## Small molecules in uterine flushings of cyclic Holstein cows at estrus (day 0), positive-mode LC-MS

Uteri were recovered at slaughter from cyclic Holstein cows kept on pasture, and the lumen was flushed with 30 ml of phosphate-buffered saline. This page covers flushings taken at estrus, day 0 of the cycle, and reports polar metabolites detected by reversed-phase LC-MS in positive ion mode. Uterine fluid is partly a transudate of blood plus endometrial secretions, and flushing dilutes it to an unknown degree.

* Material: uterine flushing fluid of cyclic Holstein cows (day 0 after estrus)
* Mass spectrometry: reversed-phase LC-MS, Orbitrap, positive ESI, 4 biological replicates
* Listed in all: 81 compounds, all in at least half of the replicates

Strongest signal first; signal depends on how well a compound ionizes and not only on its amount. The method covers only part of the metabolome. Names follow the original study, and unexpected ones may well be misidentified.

* Hippuric acid
* Creatinine
* Choline
* Creatine
* Betaine
* Leucine
* Valine or 5-Aminopentanoic acid or Norvaline
* Phosphate
* Phenylalanine
* Allantoin
* Proline
* N-Methyl-D-aspartic acid
* Carnitine
* Uric acid
* Glutamine
* Tryptophan
* Pyroglutamic acid
* Nicotinamide
* Hypoxanthine
* 2-Hydroxyphenylalanine
* 3-Ureidopropionic acid
* Phenethylamine
* CAR 4:0
* Guanidinoacetic acid
* Methionine sulfoxide
* Deoxycarnitine
* Uracil
* Dihydrouracil
* Methylhistidine
* Hydroxyhippuric acid
* CAR 3:0
* Taurine
* Tetrahydrothiophene 1-oxide
* Glycerol
* Threonine or Homoserine
* 2-Aminoadipic acid or N-Methylglutamic acid
* GABA
* Urocanic acid
* trans-Cinnamic acid
* Hexitol
* Aspartic acid
* Pantothenic acid
* 5-Aminolevulinic acid
* 3,4-Dimethylbenzoic acid
* Diethanolamine
* Leucyl-Proline
* Cytidine
* N-Acetylputrescine
* Ribose
* Adenine
* Pipecolic acid
* N6-Isopentenyladenine
* Isocytosine
* 2,4-Dihydroxyacetophenone
* 4-Guanidinobutanoic acid
* Anthranilic acid
* Hexose disaccharide
* Citric acid
* Methionine
* 5-Hydroxymethylfurfural
* CAR 5:0
* Succinic acid
* Sulcatol
* Stachydrine
* Glycine
* N-alpha-Acetyllysine
* 4-Acetamidobutanoic acid
* Kynurenine
* D-Malic acid
* Kynurenic acid
* Guanine
* N-Acetylaspartic acid
* Uridine
* Quinolinic acid
* Glucosamine or Mannosamine
* 3-Amino-4-hydroxybenzoic acid
* Glutathione disulfide
* Norepinephrine
* Adenosine
* L-DOPA
* 4-Quinolinecarboxylic acid

Hippuric acid and creatinine lead the list. Hippurate is made from dietary plant phenolics via benzoate and is abundant in ruminant blood, so its prominence fits a cow on pasture. Choline, betaine, creatine and carnitine also rank high, and free amino acids such as leucine, valine and phenylalanine are well represented.